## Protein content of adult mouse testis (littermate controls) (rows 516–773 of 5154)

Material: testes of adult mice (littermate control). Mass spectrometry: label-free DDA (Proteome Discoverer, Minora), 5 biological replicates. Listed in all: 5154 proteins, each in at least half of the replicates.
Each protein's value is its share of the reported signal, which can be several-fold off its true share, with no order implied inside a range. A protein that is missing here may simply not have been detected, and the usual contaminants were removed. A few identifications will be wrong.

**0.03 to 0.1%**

| gene name | protein name |
| --- | --- |
| Actr1a | Alpha-centractin |
| Ahsa1 | Activator of 90 kDa heat shock protein ATPase homolog 1 |
| Ap2b1 | AP-2 complex subunit beta |
| Cul3 | Cullin-3 |
| Eif4g1 | Eukaryotic translation initiation factor 4 gamma 1 |
| Ganab | Neutral alpha-glucosidase AB |
| Gnb1 | Guanine nucleotide-binding protein G(I)/G(S)/G(T) subunit beta-1 |
| Hsd3b1 | 3 beta-hydroxysteroid dehydrogenase/Delta 5-->4-isomerase type 1 |
| Kars1 | Lysine--tRNA ligase |
| Larp7 | La-related protein 7 |
| Lrpap1 | Alpha-2-macroglobulin receptor-associated protein |
| Lrpprc | Leucine-rich PPR motif-containing protein, mitochondrial |
| Lypd4 | Ly6/PLAUR domain-containing protein 4 |
| Nck1 | SH2/SH3 adapter protein Nck1 |
| Pdhx | Pyruvate dehydrogenase protein X component, mitochondrial |
| Phb1 | Prohibitin 1 |
| Rdh11 | Retinol dehydrogenase 11 |
| Rpl28 | Large ribosomal subunit protein eL28 |
| Selenbp2 | Selenium-binding protein 2 |
| Snrpd2 | Small nuclear ribonucleoprotein Sm D2 |
| Supt5h | Transcription elongation factor SPT5 |
| Syncrip | Heterogeneous nuclear ribonucleoprotein Q |

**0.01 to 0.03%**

| gene name | description |
| --- | --- |
| Abcd3 | ATP-binding cassette sub-family D member 3 |
| Abce1 | ATP-binding cassette sub-family E member 1 |
| Acaa1a | 3-ketoacyl-CoA thiolase A, peroxisomal |
| Acadl | Long-chain specific acyl-CoA dehydrogenase, mitochondrial |
| Acin1 | Apoptotic chromatin condensation inducer in the nucleus |
| Aco1 | Cytoplasmic aconitate hydratase |
| Acot7 | Cytosolic acyl coenzyme A thioester hydrolase |
| Acp1 | Low molecular weight phosphotyrosine protein phosphatase |
| Actn4 | Alpha-actinin-4 |
| Ahcyl2 | Putative adenosylhomocysteinase 3 |
| Ahsg | Alpha-2-HS-glycoprotein |
| Aifm1 | Apoptosis-inducing factor 1, mitochondrial |
| Alad | Delta-aminolevulinic acid dehydratase |
| Aldh1l1 | Cytosolic 10-formyltetrahydrofolate dehydrogenase |
| Ap1m1 | AP-1 complex subunit mu-1 |
| Api5 | Apoptosis inhibitor 5 |
| Apoa1 | Apolipoprotein A-I |
| Arcn1 | Coatomer subunit delta |
| Art3 | Ecto-ADP-ribosyltransferase 3 |
| Asns | Asparagine synthetase [glutamine-hydrolyzing] |
| Atp2a1 | Sarcoplasmic/endoplasmic reticulum calcium ATPase 1 |
| Atp5pb | ATP synthase peripheral stalk subunit b, mitochondrial |
| Atp6v1a | V-type proton ATPase catalytic subunit A |
| Basp1 | Brain acid soluble protein 1 |
| Bpnt1 | 3'(2'),5'-bisphosphate nucleotidase 1 |
| Bzw1 | eIF5-mimic protein 2 |
| Cad | Multifunctional protein CAD |
| Ccar2 | Cell cycle and apoptosis regulator protein 2 |
| Ccdc40 | Coiled-coil domain-containing protein 40 |
| Ccin | Calicin |
| Cct6b | T-complex protein 1 subunit zeta-2 |
| Cdc37 | Hsp90 co-chaperone Cdc37 |
| Cgn | Cingulin |
| Cimip4 | Ciliary microtubule inner protein 4 |
| Cisd1 | CDGSH iron-sulfur domain-containing protein 1 |
| Cndp2 | Cytosolic non-specific dipeptidase |
| Copb1 | Coatomer subunit beta |
| Copg2 | Coatomer subunit gamma-2 |
| Cops3 | COP9 signalosome complex subunit 3 |
| Cops4 | COP9 signalosome complex subunit 4 |
| Cpq | Carboxypeptidase Q |
| Crybg3 | Beta/gamma crystallin domain-containing protein 3 |
| Ctsd | Cathepsin D |
| Cttn | Src substrate cortactin |
| Cul4a | Cullin-4A |
| Cyc1 | Cytochrome c1, heme protein, mitochondrial |
| Cyfip1 | Cytoplasmic FMR1-interacting protein 1 |
| Cyp11a1 | Cholesterol side-chain cleavage enzyme, mitochondrial |
| Cyrib | CYFIP-related Rac1 interactor B |
| Dazap1 | DAZ-associated protein 1 |
| Ddost | Dolichyl-diphosphooligosaccharide--protein glycosyltransferase 48 kDa subunit |
| Ddx17 | Probable ATP-dependent RNA helicase DDX17 |
| Ddx46 | Probable ATP-dependent RNA helicase DDX46 |
| Dlst | Dihydrolipoyllysine-residue succinyltransferase component of 2-oxoglutarate dehydrogenase complex, mitochondrial |
| Dnaaf1 | Dynein axonemal assembly factor 1 |
| Dnah3 | Dynein axonemal heavy chain 3 |
| Dnajb1 | DnaJ homolog subfamily B member 1 |
| Dnajb11 | DnaJ homolog subfamily B member 11 |
| Dnajc3 | DnaJ homolog subfamily C member 3 |
| Dnajc7 | DnaJ homolog subfamily C member 7 |
| Dpp3 | Dipeptidyl peptidase 3 |
| Dpysl2 | Dihydropyrimidinase-related protein 2 |
| Dynll1 | Dynein light chain 1, cytoplasmic |
| Echs1 | Enoyl-CoA hydratase, mitochondrial |
| Efhd2 | EF-hand domain-containing protein D2 |
| Eftud2 | 116 kDa U5 small nuclear ribonucleoprotein component |
| Eif3c | Eukaryotic translation initiation factor 3 subunit C |
| Eif3e | Eukaryotic translation initiation factor 3 subunit E |
| Eif3i | Eukaryotic translation initiation factor 3 subunit I |
| Eif3l | Eukaryotic translation initiation factor 3 subunit L |
| Eif5 | Eukaryotic translation initiation factor 5 |
| Elob | Elongin-B |
| Erp29 | Endoplasmic reticulum resident protein 29 |
| Etf1 | Eukaryotic peptide chain release factor subunit 1 |
| Etfb | Electron transfer flavoprotein subunit beta |
| Ewsr1 | RNA-binding protein EWS |
| Fga | Fibrinogen alpha chain |
| Fsip2 | Fibrous sheath-interacting protein 2 |
| Gapdhs | Glyceraldehyde-3-phosphate dehydrogenase, testis-specific |
| Gars1 | Glycine--tRNA ligase |
| Gart | Trifunctional purine biosynthetic protein adenosine-3 |
| Gatd3 | Glutamine amidotransferase-like class 1 domain-containing protein 3, mitochondrial |
| Gc | Vitamin D-binding protein |
| Gfus | GDP-L-fucose synthase |
| Gkap1 | G kinase-anchoring protein 1 |
| Glud1 | Glutamate dehydrogenase 1, mitochondrial |
| Gm2a | Ganglioside GM2 activator |
| Gmppa | Mannose-1-phosphate guanylyltransferase regulatory subunit alpha |
| Gnpda1 | Glucosamine-6-phosphate deaminase 1 |
| Golga5 | Golgin subfamily A member 5 |
| Got2 | Aspartate aminotransferase, mitochondrial |
| Gpd2 | Glycerol-3-phosphate dehydrogenase, mitochondrial |
| Gps1 | COP9 signalosome complex subunit 1 |
| Gspt1 | Eukaryotic peptide chain release factor GTP-binding subunit ERF3A |
| Gsr | Glutathione reductase, mitochondrial |
| Gsta1 | Glutathione S-transferase A1 |
| H2az2 | Histone H2A.V |
| Hdgf | Hepatoma-derived growth factor |
| Hk2 | Hexokinase-2 |
| Hmgb1 | High mobility group protein B1 |
| Hnrnpa0 | Heterogeneous nuclear ribonucleoprotein A0 |
| Hnrnpab | Heterogeneous nuclear ribonucleoprotein A/B |
| Hspa1a | Heat shock 70 kDa protein 1A |
| Hspe1 | 10 kDa heat shock protein, mitochondrial |
| Iars1 | Isoleucine--tRNA ligase, cytoplasmic |
| Idh3a | Isocitrate dehydrogenase [NAD] subunit alpha, mitochondrial |
| Ift122 | Intraflagellar transport protein 122 homolog |
| Ift140 | Intraflagellar transport protein 140 homolog |
| Ift172 | Intraflagellar transport protein 172 homolog |
| Iqgap1 | Ras GTPase-activating-like protein IQGAP1 |
| Itpa | Inosine triphosphate pyrophosphatase |
| Kif2a | Kinesin-like protein KIF2A |
| Kif3b | Kinesin-like protein KIF3B |
| Kif5b | Kinesin-1 heavy chain |
| Kng1 | Kininogen-1 |
| Kpna2 | Importin subunit alpha-1 |
| Lap3 | Cytosol aminopeptidase |
| Lars1 | Leucine--tRNA ligase, cytoplasmic |
| Lcn2 | Neutrophil gelatinase-associated lipocalin |
| Lmna | Prelamin-A/C |
| Lrrc46 | Leucine-rich repeat-containing protein 46 |
| Luc7l2 | Putative RNA-binding protein Luc7-like 2 |
| Macf1 | Microtubule-actin cross-linking factor 1, isoforms 1/2/3/4 |
| Macroh2a1 | Core histone macro-H2A.1 |
| Mapk1 | Mitogen-activated protein kinase 1 |
| Mars1 | Methionine--tRNA ligase, cytoplasmic |
| Mdc1 | Mediator of DNA damage checkpoint protein 1 |
| Meig1 | Meiosis-expressed gene 1 protein |
| Mtarc2 | Mitochondrial amidoxime reducing component 2 |
| Myh9 | Myosin-9 |
| Myo7a | Unconventional myosin-VIIa |
| Naa11 | N-alpha-acetyltransferase 11 |
| Naca | Nascent polypeptide-associated complex subunit alpha |
| Nap1l4 | Nucleosome assembly protein 1-like 4 |
| Ncoa5 | Nuclear receptor coactivator 5 |
| NM_008212_1-Hadh_cds |  |
| NM_016723_1-Uchl3_cds |  |
| Npepps | Puromycin-sensitive aminopeptidase |
| Npl | N-acetylneuraminate lyase |
| Nt5c2 | Cytosolic purine 5'-nucleotidase |
| Nudt18 | 8-oxo-dGDP phosphatase NUDT18 |
| Ola1 | Obg-like ATPase 1 |
| Pask | PAS domain-containing serine/threonine-protein kinase |
| Pdcd4 | Programmed cell death protein 4 |
| Pgm1 | Phosphoglucomutase-1 |
| Phgdh | D-3-phosphoglycerate dehydrogenase |
| Plg | Plasminogen |
| Pnkp | Bifunctional polynucleotide phosphatase/kinase |
| Ppa1 | Inorganic pyrophosphatase |
| Ppp1r7 | Protein phosphatase 1 regulatory subunit 7 |
| Prkcsh | Glucosidase 2 subunit beta |
| Prmt1 | Protein arginine N-methyltransferase 1 |
| Prph | Peripherin |
| Prxl2a | Peroxiredoxin-like 2A |
| Psma2 | Proteasome subunit alpha type-2 |
| Psma3 | Proteasome subunit alpha type-3 |
| Psma5 | Proteasome subunit alpha type-5 |
| Psmb3 | Proteasome subunit beta type-3 |
| Psmb7 | Proteasome subunit beta type-7 |
| Psmc6 | 26S proteasome regulatory subunit 10B |
| Psmd4 | 26S proteasome non-ATPase regulatory subunit 4 |
| Psmd6 | 26S proteasome non-ATPase regulatory subunit 6 |
| Ptbp1 | Polypyrimidine tract-binding protein 1 |
| Puf60 | Poly(U)-binding-splicing factor PUF60 |
| Pzp | Pregnancy zone protein |
| Rai14 | Ankycorbin |
| Rbbp4 | Histone-binding protein RBBP4 |
| Rdx | Radixin |
| Rpl10l | Large ribosomal subunit protein uL16-like |
| Rpl14 | Large ribosomal subunit protein eL14 |
| Rpl15 | Large ribosomal subunit protein eL15 |
| Rpl18a | Large ribosomal subunit protein eL20 |
| Rpl19 | Large ribosomal subunit protein eL19 |
| Rpl26 | Large ribosomal subunit protein uL24 |
| Rpl27 | Large ribosomal subunit protein eL27 |
| Rpl31 | Large ribosomal subunit protein eL31 |
| Rpl34 | Large ribosomal subunit protein eL34 |
| Rpl36 | Large ribosomal subunit protein eL36 |
| Rpl9 | Large ribosomal subunit protein uL6 |
| Rps12 | Small ribosomal subunit protein eS12 |
| Rps17 | Small ribosomal subunit protein eS17 |
| Rps25 | Small ribosomal subunit protein eS25 |
| Rps26 | Small ribosomal subunit protein eS26 |
| Rps27 | Small ribosomal subunit protein eS27 |
| Rps4x | Small ribosomal subunit protein eS4 |
| Rps5 | Small ribosomal subunit protein uS7 |
| Rps7 | Small ribosomal subunit protein eS7 |
| Rrbp1 | Ribosome-binding protein 1 |
| Rsph9 | Radial spoke head protein 9 homolog |
| Rtcb | RNA-splicing ligase RtcB homolog |
| Safb | Scaffold attachment factor B1 |
| Sarnp | SAP domain-containing ribonucleoprotein |
| Sbno1 | Protein strawberry notch homolog 1 |
| Scp2 | Sterol carrier protein 2 |
| Sec22b | Vesicle-trafficking protein SEC22b |
| Sec23ip | SEC23-interacting protein |
| Sec31a | Protein transport protein Sec31A |
| Septin7 | Septin-7 |
| Serpina1b | Alpha-1-antitrypsin 1-2 |
| Set | Protein SET |
| Sf3a1 | Splicing factor 3A subunit 1 |
| Sh3gl1 | Endophilin-A2 |
| Shmt1 | Serine hydroxymethyltransferase, cytosolic |
| Sod2 | Superoxide dismutase [Mn], mitochondrial |
| Srrm2 | Serine/arginine repetitive matrix protein 2 |
| Srsf2 | Serine/arginine-rich splicing factor 2 |
| Ssb | Lupus La protein homolog |
| Ssh2 | Protein phosphatase Slingshot homolog 2 |
| Strap | Serine-threonine kinase receptor-associated protein |
| Stt3a | Dolichyl-diphosphooligosaccharide--protein glycosyltransferase subunit STT3A |
| Stx12 | Syntaxin-12 |
| Sub1 | Activated RNA polymerase II transcriptional coactivator p15 |
| Sugp2 | SURP and G-patch domain-containing protein 2 |
| Sugt1 | Protein SGT1 homolog |
| Tagln | Transgelin |
| Tbca | Tubulin-specific chaperone A |
| Tdrd1 | Tudor domain-containing protein 1 |
| Tpm2 | Tropomyosin beta chain |
| Tpt1 | Translationally-controlled tumor protein |
| Tst | Thiosulfate sulfurtransferase |
| Ttc21b | Tetratricopeptide repeat protein 21B |
| Ttr | Transthyretin |
| Tuba8 | Tubulin alpha-8 chain |
| Tufm | Elongation factor Tu, mitochondrial |
| Txn | Thioredoxin |
| U2af2 | Splicing factor U2AF 65 kDa subunit |
| Uba6 | Ubiquitin-like modifier-activating enzyme 6 |
| Uso1 | General vesicular transport factor p115 |
| Usp14 | Ubiquitin carboxyl-terminal hydrolase 14 |
| Usp47 | Ubiquitin carboxyl-terminal hydrolase 47 |
| Vamp3 | Vesicle-associated membrane protein 3 |
| Vat1 | Synaptic vesicle membrane protein VAT-1 homolog |
| Vdac1 | Non-selective voltage-gated ion channel VDAC1 |
| Washc1 | WASH complex subunit 1 |
| Wdr1 | WD repeat-containing protein 1 |
| Ywhah | 14-3-3 protein eta |